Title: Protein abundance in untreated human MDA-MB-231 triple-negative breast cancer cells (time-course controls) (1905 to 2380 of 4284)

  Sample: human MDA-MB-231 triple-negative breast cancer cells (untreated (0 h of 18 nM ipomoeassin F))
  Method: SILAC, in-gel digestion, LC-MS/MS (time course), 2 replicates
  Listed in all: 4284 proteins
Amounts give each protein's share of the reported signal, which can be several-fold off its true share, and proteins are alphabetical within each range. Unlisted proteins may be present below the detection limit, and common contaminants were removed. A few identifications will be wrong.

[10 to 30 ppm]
Aladin (AAAS); ATP-binding cassette sub-family D member 3 (ABCD3); Palmitoyl-protein thioesterase ABHD10, mitochondrial (ABHD10); Abl interactor 1 (ABI1); 3-ketoacyl-CoA thiolase, peroxisomal (ACAA1); Isobutyryl-CoA dehydrogenase, mitochondrial (ACAD8); Short/branched chain specific acyl-CoA dehydrogenase, mitochondrial (ACADSB); Acyl-CoA synthetase short-chain family member 3, mitochondrial (ACSS3); Actin-related protein 10 (ACTR10); Androglobin (ADGB); Arf-GAP domain and FG repeat-containing protein 1 (AGFG1); Adenylate kinase isoenzyme 6 (AK6); Aldo-keto reductase family 1 member C1 (AKR1C1); Delta-aminolevulinic acid dehydratase (ALAD); Dolichyl-phosphate beta-glucosyltransferase (ALG5); AMP deaminase 2 (AMPD2); AP-1 complex subunit sigma-1A (AP1S1); AP-3 complex subunit beta-1 (AP3B1); MICOS complex subunit MIC26 (APOO); ADP-ribosylation factor 5 (ARF5); Arginine and glutamate-rich protein 1 (ARGLU1); Rho GTPase-activating protein 29 (ARHGAP29); ADP-ribosylation factor-like protein 8A (ARL8A).
ADP-ribosylation factor-like protein 8B (ARL8B); Sarcoplasmic/endoplasmic reticulum calcium ATPase regulator ARLN (ARLN); Armadillo repeat-containing X-linked protein 3 (ARMCX3); cAMP-regulated phosphoprotein 19 (ARPP19); Beta-arrestin-1 (ARRB1); Histone chaperone ASF1B (ASF1B); Outer mitochondrial transmembrane helix translocase (ATAD1); Ubiquitin-like-conjugating enzyme ATG3 (ATG3); Copper transport protein ATOX1 (ATOX1); ATP synthase F(1) complex subunit delta, mitochondrial (ATP5F1D); ATP synthase F(0) complex subunit f, mitochondrial (ATP5MF); ATP synthase F(0) complex subunit j, mitochondrial (ATP5MJ); Aurora kinase A (AURKA); BPTF-associated chromatin complex component 1 (BACC1); Bone marrow stromal antigen 2 (BST2); Protein C10 (C12orf57); Leydig cell tumor 10 kDa protein homolog (C19orf53); Cancer-associated gene 1 protein (CAGE1); Calretinin (CALB2); Histone-arginine methyltransferase CARM1 (CARM1); Chromobox protein homolog 5 (CBX5); Coiled-coil domain-containing protein 12 (CCDC12); Coiled-coil domain-containing protein 22 (CCDC22).
Coiled-coil domain-containing protein 86 (CCDC86); CCN family member 1 (CCN1); G2/mitotic-specific cyclin-B1 (CCNB1); Cell division cycle protein 20 homolog (CDC20); Parafibromin (CDC73); Sororin (CDCA5); Borealin (CDCA8); Cyclin-dependent kinase 7 (CDK7); CDKN2A-interacting protein (CDKN2AIP); Centrosomal protein of 170 kDa (CEP170); Ceramide synthase 2 (CERS2); Cilia- and flagella-associated protein 20 (CFAP20); Cilia- and flagella-associated protein 47 (CFAP47); CGG triplet repeat-binding protein 1 (CGGBP1); Chromodomain-helicase-DNA-binding protein 8 (CHD8/CHD7); Calcium homeostasis endoplasmic reticulum protein (CHERP); Charged multivesicular body protein 6 (CHMP6); Chromatin accessibility complex protein 1 (CHRAC1); Methylosome subunit pICln (CLNS1A); ATP-dependent clpX-like chaperone, mitochondrial (CLPX); COX assembly mitochondrial protein homolog (CMC1); Protein CMSS1 (CMSS1); CCR4-NOT transcription complex subunit 9 (CNOT9).
Cytochrome c oxidase assembly factor 6 homolog (COA6); COMM domain-containing protein 9 (COMMD9); Cytochrome c oxidase assembly protein COX20, mitochondrial (COX20); Carboxypeptidase D (CPD); Serine/threonine-protein phosphatase CPPED1 (CPPED1); Cleavage and polyadenylation specificity factor subunit 1 (CPSF1); Cleavage and polyadenylation specificity factor subunit 3 (CPSF3); Quinone oxidoreductase-like protein 1 (CRYZL1); Tyrosine-protein kinase CSK (CSK); Cysteine and glycine-rich protein 2 (CSRP2); CTP synthase 2 (CTPS2); CTTNBP2 N-terminal-like protein (CTTNBP2NL); Cytochrome b5 type B (CYB5B); Lanosterol 14-alpha demethylase (CYP51A1); DDB1- and CUL4-associated factor 13 (DCAF13); DDB1- and CUL4-associated factor 7 (DCAF7); Dynactin subunit 4 (DCTN4); Dynactin subunit 5 (DCTN5); DCN1-like protein 5 (DCUN1D5); L-xylulose reductase (DCXR); DDRGK domain-containing protein 1 (DDRGK1); ATP-dependent RNA helicase DDX18 (DDX18); Probable ATP-dependent RNA helicase DDX27 (DDX27).
Probable ATP-dependent RNA helicase DDX46 (DDX46); Probable ATP-dependent RNA helicase DDX47 (DDX47); Derlin-1 (DERL1); DNA fragmentation factor subunit alpha (DFFA); Dihydrofolate reductase (DHFR); ATP-dependent RNA helicase DHX30 (DHX30); Exosome complex exonuclease RRP44 (DIS3); Dystrophin (DMD); Dynein axonemal assembly factor 10 (DNAAF10); DnaJ homolog subfamily B member 4 (DNAJB4); Dynamin-binding protein (DNMBP); Aspartyl aminopeptidase (DNPEP); 5-hydroxymethyl-dUMP N-hydrolase (DNPH1); Dolichol-phosphate mannosyltransferase subunit 1 (DPM1); Dolichol-phosphate mannosyltransferase subunit 3 (DPM3); Protein dpy-30 homolog (DPY30); Dystonin (DST); D-aminoacyl-tRNA deacylase 1 (DTD1); Dual specificity protein phosphatase 23 (DUSP23); Endothelin-converting enzyme 1 (ECE1); Enoyl-CoA delta isomerase 1, mitochondrial (ECI1); Enhancer of mRNA-decapping protein 4 (EDC4); Probable RNA-binding protein EIF1AD (EIF1AD).
Translation initiation factor eIF2B subunit epsilon (EIF2B5); Very long chain fatty acid elongase 1 (ELOVL1); Elongator complex protein 1 (ELP1); ER membrane protein complex subunit 4 (EMC4); ER membrane protein complex subunit 6 (EMC6); Enolase-phosphatase E1 (ENOPH1); Epidermal growth factor receptor substrate 15-like 1 (EPS15L1); Erlin-2 (ERLIN2); Endogenous retrovirus group K3 member 1 (ERVK3-1); Estrogen receptor (ESR1); Exosome complex component CSL4 (EXOSC1); Exosome complex component RRP41 (EXOSC4); Exosome complex component RRP46 (EXOSC5); Acyl-CoA 6-desaturase (FADS2); FAS-associated factor 1 (FAF1); Protein FAM162A (FAM162A); Protein FAM32A (FAM32A); Fructose-1,6-bisphosphatase 1 (FBP1); Adrenodoxin, mitochondrial (FDX1); Four and a half LIM domains protein 1 (FHL1); Filamin A-interacting protein 1-like (FILIP1L); Pre-mRNA 3'-end-processing factor FIP1 (FIP1L1); Mitochondrial fission 1 protein (FIS1).
Ketosamine-3-kinase (FN3KRP); Alpha-(1,6)-fucosyltransferase (FUT8); RNA-binding protein FXR2 (FXR2); Glutaryl-CoA dehydrogenase, mitochondrial (GCDH); Geranylgeranyl pyrophosphate synthase (GGPS1); Beta-galactosidase (GLB1); Golgi apparatus protein 1 (GLG1); Glutaredoxin-related protein 5, mitochondrial (GLRX5); Ganglioside GM2 activator (GM2A); Guanine nucleotide-binding protein subunit alpha-13 (GNA13); Guanine nucleotide-binding protein G(i) subunit alpha-3 (GNAI3); GPN-loop GTPase 1 (GPN1); Phospholipid hydroperoxide glutathione peroxidase GPX4 (GPX4); G-rich sequence factor 1 (GRSF1); Gasdermin-D (GSDMD); General transcription factor II-I (GTF2I); Hydroxyacylglutathione hydrolase, mitochondrial (HAGH); Histone acetyltransferase type B catalytic subunit (HAT1); HCLS1-associated protein X-1 (HAX1); Holocytochrome c-type synthase (HCCS); Histone deacetylase 1 (HDAC1); Protein HGH1 homolog (HGH1); HIG1 domain family member 1A, mitochondrial (HIGD1A/HIGD1C).
HLA class II histocompatibility antigen, DR alpha chain (HLA-DRA); HLA class II histocompatibility antigen, DRB1 beta chain (HLA-DRB1); Hydroxymethylglutaryl-CoA synthase, cytoplasmic (HMGCS1); High mobility group nucleosome-binding domain-containing protein 4 (HMGN4); Putative hydroxypyruvate isomerase (HYI); Huntingtin-interacting protein K (HYPK); Insulin-degrading enzyme (IDE); Isocitrate dehydrogenase [NADP], mitochondrial (IDH2); Immediate early response 3-interacting protein 1 (IER3IP1); Interferon-induced protein with tetratricopeptide repeats 5 (IFIT5); NF-kappa-B essential modulator (IKBKG); 2-hydroxyacyl-CoA lyase 2 (ILVBL); U3 small nucleolar ribonucleoprotein protein IMP3 (IMP3); Immunity-related GTPase family Q protein (IRGQ); Ubiquitin-like protein ISG15 (ISG15); Inositol-tetrakisphosphate 1-kinase (ITPK1); 3-ketodihydrosphingosine reductase (KDSR); Kinesin-like protein KIF2C (KIF2C); Chromosome-associated kinesin KIF4A (KIF4A); Importin subunit alpha-7 (KPNA6/KPNA5); Kynurenine--oxoglutarate transaminase 3 (KYAT3); Endoribonuclease LACTB2 (LACTB2); EKC/KEOPS complex subunit LAGE3 (LAGE3).
Ragulator complex protein LAMTOR4 (LAMTOR4); Ragulator complex protein LAMTOR5 (LAMTOR5); Glutathione S-transferase LANCL1 (LANCL1); LanC-like protein 2 (LANCL2); Galectin-3-binding protein (LGALS3BP); Lon protease homolog, mitochondrial (LONP1); Lipoma-preferred partner (LPP); Leucine-rich repeat-containing protein 20 (LRRC20); Protein LSM12 (LSM12); U6 snRNA-associated Sm-like protein LSm5 (LSM5); U6 snRNA-associated Sm-like protein LSm8 (LSM8); Luc7-like protein 3 (LUC7L3); Leucine zipper protein 1 (LUZP1); LYR motif-containing protein 4 (LYRM4); Lysozyme C (LYZ); Protein LZIC (LZIC); Leucine zipper transcription factor-like protein 1 (LZTFL1); ADP-ribose glycohydrolase MACROD1 (MACROD1); Transcription factor MafF (MAFF); Alpha-mannosidase 2 (MAN2A1); Lysosomal alpha-mannosidase (MAN2B1); Mitogen-activated protein kinase 3 (MAPK3); MAP kinase-activated protein kinase 3 (MAPKAPK3).
Microtubule-associated protein RP/EB family member 2 (MAPRE2); Protein max (MAX); Cell surface glycoprotein MUC18 (MCAM); Methylcrotonoyl-CoA carboxylase beta chain, mitochondrial (MCCC2); Mediator of RNA polymerase II transcription subunit 20 (MED20); Methionine aminopeptidase 1 (METAP1); eEF1A lysine and N-terminal methyltransferase (METTL13); Microfibrillar-associated protein 1 (MFAP1); MICOS complex subunit MIC10 (MICOS10); Protein MIX23 (MIX23); Mixed lineage kinase domain-like protein (MLKL); Protein MMP24OS (MMP24OS); Methylmalonyl-CoA mutase, mitochondrial (MMUT); Mannosyl-oligosaccharide glucosidase (MOGS); Mannose-P-dolichol utilization defect 1 protein (MPDU1); Myosin phosphatase Rho-interacting protein (MPRIP); Double-strand break repair protein MRE11 (MRE11); Methylthioribose-1-phosphate isomerase (MRI1); Large ribosomal subunit protein uL22m (MRPL22); Large ribosomal subunit protein uL23m (MRPL23); Large ribosomal subunit protein uL3m (MRPL3); Large ribosomal subunit protein mL37 (MRPL37); Large ribosomal subunit protein mL39 (MRPL39).
Large ribosomal subunit protein mL43 (MRPL43); Large ribosomal subunit protein mL44 (MRPL44); Large ribosomal subunit protein mL45 (MRPL45); Large ribosomal subunit protein mL46 (MRPL46); Large ribosomal subunit protein uL29m (MRPL47); Large ribosomal subunit protein mL48 (MRPL48); Large ribosomal subunit protein mL63 (MRPL57); Large ribosomal subunit protein bL9m (MRPL9); Small ribosomal subunit protein uS10m (MRPS10); Small ribosomal subunit protein uS15m (MRPS15); Small ribosomal subunit protein uS17m (MRPS17); Small ribosomal subunit protein mS40 (MRPS18B); Small ribosomal subunit protein mS27 (MRPS27); Small ribosomal subunit protein bS1m (MRPS28); Small ribosomal subunit protein mS31 (MRPS31); Small ribosomal subunit protein mS34 (MRPS34); Small ribosomal subunit protein bS6m (MRPS6); Small ribosomal subunit protein uS7m (MRPS7); Mitochondrial peptide methionine sulfoxide reductase (MSRA); Protein misato homolog 1 (MSTO1); Monofunctional C1-tetrahydrofolate synthase, mitochondrial (MTHFD1L); Bifunctional methylenetetrahydrofolate dehydrogenase/cyclohydrolase, mitochondrial (MTHFD2); Metaxin-1 (MTX1).
Multivesicular body subunit 12A (MVB12A); Diphosphomevalonate decarboxylase (MVD); Myosin-10 (MYH10); Unconventional myosin-XVIIIa (MYO18A); Unconventional myosin-Ib (MYO1B); Unconventional myosin-Va (MYO5A); Unconventional myosin-Vc (MYO5C); N-alpha-acetyltransferase 20 (NAA20); NEDD8-activating enzyme E1 regulatory subunit (NAE1); Nucleoporin NDC1 (NDC1); Protein NDRG3 (NDRG3); NADH dehydrogenase [ubiquinone] 1 alpha subcomplex subunit 12 (NDUFA12); NADH dehydrogenase [ubiquinone] 1 alpha subcomplex subunit 13 (NDUFA13); NADH dehydrogenase [ubiquinone] 1 alpha subcomplex subunit 7 (NDUFA7); NADH dehydrogenase [ubiquinone] 1 alpha subcomplex subunit 8 (NDUFA8); NADH dehydrogenase [ubiquinone] 1 beta subcomplex subunit 1 (NDUFB1); NADH dehydrogenase [ubiquinone] 1 beta subcomplex subunit 3 (NDUFB3); NADH dehydrogenase [ubiquinone] 1 beta subcomplex subunit 9 (NDUFB9); NADH dehydrogenase [ubiquinone] iron-sulfur protein 6, mitochondrial (NDUFS6); NADH dehydrogenase [ubiquinone] iron-sulfur protein 7, mitochondrial (NDUFS7); NADH dehydrogenase [ubiquinone] iron-sulfur protein 8, mitochondrial (NDUFS8); NADH dehydrogenase [ubiquinone] flavoprotein 1, mitochondrial (NDUFV1); NADH dehydrogenase [ubiquinone] flavoprotein 2, mitochondrial (NDUFV2).
Negative elongation factor C/D (NELFCD); Negative elongation factor E (NELFE); Nexilin (NEXN); NFU1 iron-sulfur cluster scaffold homolog, mitochondrial (NFU1); Neuroguidin (NGDN); Protein Niban 1 (NIBAN1); NIF3-like protein 1 (NIF3L1); Protein NipSnap homolog 1 (NIPSNAP1); Neurolysin, mitochondrial (NLN); Nicotinamide N-methyltransferase (NNMT); Nucleolar complex protein 2 homolog (NOC2L); Nucleolar protein 16 (NOP16); Nucleoplasmin-3 (NPM3); Nuclear receptor 2C2-associated protein (NR2C2AP); Cytosolic 5'-nucleotidase 3A (NT5C3A); Cancer-related nucleoside-triphosphatase (NTPCR); Nuclear ubiquitous casein and cyclin-dependent kinase substrate 1 (NUCKS1); Oxidized purine nucleoside triphosphate hydrolase (NUDT1); Bis(5'-nucleosyl)-tetraphosphatase [asymmetrical] (NUDT2); Diphosphoinositol polyphosphate phosphohydrolase 1 (NUDT3); FMR1-interacting protein NUFIP2 (NUFIP2); Nuclear pore complex protein Nup107 (NUP107); Nuclear pore complex protein Nup214 (NUP214).
Nuclear pore complex protein Nup85 (NUP85); Nuclear pore complex protein Nup88 (NUP88); Nuclear pore complex protein Nup98-Nup96 (NUP98); Nuclear RNA export factor 1 (NXF1); Optineurin (OPTN); Mitochondrial inner membrane protein OXA1L (OXA1L); Prolyl 4-hydroxylase subunit alpha-1 (P4HA1); Protein PAXX (PAXX); Ethanolamine-phosphate cytidylyltransferase (PCYT2); Protein RRP5 homolog (PDCD11); 2',5'-phosphodiesterase 12 (PDE12); Protein pelota homolog (PELO); Peroxisomal biogenesis factor 19 (PEX19); PHD finger-like domain-containing protein 5A (PHF5A); 14 kDa phosphohistidine phosphatase (PHPT1); PIH1 domain-containing protein 1 (PIH1D1); Phosphatidylinositol 3-kinase catalytic subunit type 3 (PIK3C3); Putative phospholipase B-like 2 (PLBD2); 1-phosphatidylinositol 4,5-bisphosphate phosphodiesterase beta-3 (PLCB3); Pleiotropic regulator 1 (PLRG1); Protein PML (PML); Mitochondrial-processing peptidase subunit alpha (PMPCA); Pinin (PNN).
RNA-binding protein PNO1 (PNO1); Patatin-like phospholipase domain-containing protein 6 (PNPLA6); Protein O-glucosyltransferase 3 (POGLUT3); Polymerase delta-interacting protein 2 (POLDIP2); DNA polymerase epsilon subunit 4 (POLE4); DNA-directed RNA polymerase I subunit RPA49 (POLR1E); DNA-directed RNA polymerase II subunit RPB3 (POLR2C); DNA-directed RNA polymerases I, II, and III subunit RPABC4 (POLR2K); RelA-associated inhibitor (PPP1R13L); PRA1 family protein 2 (PRAF2); Protein regulator of cytokinesis 1 (PRC1); 5'-AMP-activated protein kinase catalytic subunit alpha-1 (PRKAA1); Pre-mRNA-processing factor 40 homolog A (PRPF40A); Ribose-phosphate pyrophosphokinase 2 (PRPS2); Phosphoribosyl pyrophosphate synthase-associated protein 2 (PRPSAP2); Protein PRRC2C (PRRC2C); Proteasome activator complex subunit 4 (PSME4); Proteasome assembly chaperone 1 (PSMG1); Proteasome assembly chaperone 4 (PSMG4); Protein tyrosine phosphatase type IVA 2 (PTP4A2); Poliovirus receptor (PVR); Periodic tryptophan protein 2 homolog (PWP2); Queuine tRNA-ribosyltransferase catalytic subunit 1 (QTRT1).
Rab11 family-interacting protein 5 (RAB11FIP5); Ras-related protein Rab-13 (RAB13); Ras-related protein Rab-32 (RAB32); Ras-related protein Rab-34 (RAB34); Ras-related protein Rab-5A (RAB5A); Ras-related protein Rab-5B (RAB5B); Geranylgeranyl transferase type-2 subunit alpha (RABGGTA); Geranylgeranyl transferase type-2 subunit beta (RABGGTB); DNA repair protein RAD51 homolog 1 (RAD51); Ras-associated and pleckstrin homology domains-containing protein 1 (RAPH1); Ribosomal biogenesis factor (RBIS); Splicing factor 45 (RBM17); RNA 3'-terminal phosphate cyclase-like protein (RCL1); Retinol dehydrogenase 14 (RDH14); Receptor expression-enhancing protein 4 (REEP4); Raftlin (RFTN1); E3 ubiquitin-protein ligase RING1 (RING1); Receptor-interacting serine/threonine-protein kinase 1 (RIPK1); Regulator of microtubule dynamics protein 1 (RMDN1); mRNA cap guanine-N(7) methyltransferase (RNMT); RNA-binding protein with serine-rich domain 1 (RNPS1); Rho-associated protein kinase 2 (ROCK2); Reactive oxygen species modulator 1 (ROMO1).
Protein XRP2 (RP2); Ribosome production factor 2 homolog (RPF2); Ribosomal protein eS27-like (RPS27L); RRP12-like protein (RRP12); RRP15-like protein (RRP15); Ribosomal RNA-processing protein 7 homolog A (RRP7A); Replication termination factor 2 (RTF2); RUN and FYVE domain-containing protein 1 (RUFY1); Protein SAAL1 (SAAL1); Small COPII coat GTPase SAR1B (SAR1B); Secretory carrier-associated membrane protein 2 (SCAMP2); Protein SCO1 homolog, mitochondrial (SCO1); N-terminal kinase-like protein (SCYL1); Stromal cell-derived factor 2 (SDF2); Serine dehydratase-like (SDSL); Protein SEC13 homolog (SEC13); Translocation protein SEC62 (SEC62); Translocation protein SEC63 homolog (SEC63); Sentrin-specific protease 8 (SENP8); Septin-6 (SEPTIN6); Mitochondrial dicarboxylate carrier (SLC25A10); Long-chain fatty acid transport protein 4 (SLC27A4); Zinc transporter SLC39A7 (SLC39A7).
Equilibrative nucleobase transporter 1 (SLC43A3); Slit homolog 1 protein (SLIT1); SAFB-like transcription modulator (SLTM); Small acidic protein (SMAP); Stromal membrane-associated protein 1 (SMAP1); SWI/SNF-related matrix-associated actin-dependent regulator of chromatin subfamily A member 4 (SMARCA4); SWI/SNF complex subunit SMARCC2 (SMARCC2); SWI/SNF-related matrix-associated actin-dependent regulator of chromatin subfamily E member 1 (SMARCE1); WD40 repeat-containing protein SMU1 (SMU1); Synaptosomal-associated protein 29 (SNAP29); SNW domain-containing protein 1 (SNW1); Protein SON (SON); Nuclear autoantigen Sp-100 (SP100); Protein sprouty homolog 4 (SPRY4); Signal recognition particle 19 kDa protein (SRP19); Serine/threonine-protein kinase 38 (STK38); E3 ubiquitin-protein ligase CHIP (STUB1); Syntaxin-5 (STX5); Small ubiquitin-related modifier 1 (SUMO1); Pre-mRNA-splicing factor SYF2 (SYF2); Nesprin-2 (SYNE2); SUZ RNA-binding domain-containing (SZRD1); Translational activator of cytochrome c oxidase 1 (TACO1).
Antigen peptide transporter 2 (TAP2); Tubulin-specific chaperone E (TBCE); F-box-like/WD repeat-containing protein TBL1XR1 (TBL1XR1); FAST kinase domain-containing protein 4 (TBRG4); Treacle protein (TCOF1); THO complex subunit 6 (THOC6); THUMP domain-containing protein 1 (THUMPD1); Transmembrane 9 superfamily member 1 (TM9SF1); Transmembrane 9 superfamily member 2 (TM9SF2); Translation machinery-associated protein 16 (TMA16); Transmembrane emp24 domain-containing protein 1 (TMED1); Transmembrane emp24 domain-containing protein 5 (TMED5); Protein kish-A (TMEM167A); Transmembrane protein 214 (TMEM214); Transmembrane protein 230 (TMEM230); Thioredoxin-related transmembrane protein 2 (TMX2); Protein disulfide-isomerase TMX3 (TMX3); 182 kDa tankyrase-1-binding protein (TNKS1BP1); Toll-interacting protein (TOLLIP); Torsin-1A-interacting protein 2 (TOR1AIP2); Trafficking protein particle complex subunit 4 (TRAPPC4); Tripartite motif-containing protein 3 (TRIM3); Pachytene checkpoint protein 2 homolog (TRIP13).
tRNA (guanine(37)-N(1))-methyltransferase (TRMT5); tRNA (adenine(58)-N(1))-methyltransferase non-catalytic subunit TRM6 (TRMT6); Elongation factor Ts, mitochondrial (TSFM); Translin-associated protein X (TSNAX); Translocator protein (TSPO); Pre-rRNA-processing protein TSR1 homolog (TSR1); Tetratricopeptide repeat protein 38 (TTC38); Tetratricopeptide repeat protein 4 (TTC4); Ubiquitin-conjugating enzyme E2 D1 (UBE2D1/UBE2D4); Ubiquitin-conjugating enzyme E2 E2 (UBE2E2/UBE2E3); Ubiquitin-conjugating enzyme E2 G2 (UBE2G2); Ubiquitin/ISG15-conjugating enzyme E2 L6 (UBE2L6); (E3-independent) E2 ubiquitin-conjugating enzyme (UBE2O); Ubiquilin-2 (UBQLN2); UBX domain-containing protein 4 (UBXN4); Ubiquitin-fold modifier-conjugating enzyme 1 (UFC1); Ubiquitin-fold modifier 1 (UFM1); Protein unc-13 homolog D (UNC13D); Protein unc-45 homolog A (UNC45A); Ubiquinol-cytochrome c reductase complex assembly factor 2 (UQCC2); Cytochrome b-c1 complex subunit 6, mitochondrial (UQCRH); Ubiquitin carboxyl-terminal hydrolase 10 (USP10); Ubiquitin carboxyl-terminal hydrolase 39 (USP39).
Ubiquitin carboxyl-terminal hydrolase 7 (USP7); U3 small nucleolar RNA-associated protein 18 homolog (UTP18); Vesicle-associated membrane protein 7 (VAMP7); Vacuolar ATPase assembly integral membrane protein VMA21 (VMA21); Vacuolar protein-sorting-associated protein 25 (VPS25); Vacuolar protein sorting-associated protein 4B (VPS4B); Actin-binding protein WASF2 (WASF2); Ribosome biogenesis protein WDR12 (WDR12); WD repeat-containing protein 18 (WDR18); WD repeat-containing protein 46 (WDR46); WD repeat-containing protein 74 (WDR74); YLP motif-containing protein 1 (YLPM1); Threonylcarbamoyl-AMP synthase (YRDC); Zinc finger CCCH domain-containing protein 14 (ZC3H14); Zinc finger CCCH-type antiviral protein 1 (ZC3HAV1); Zinc finger protein 593 (ZNF593).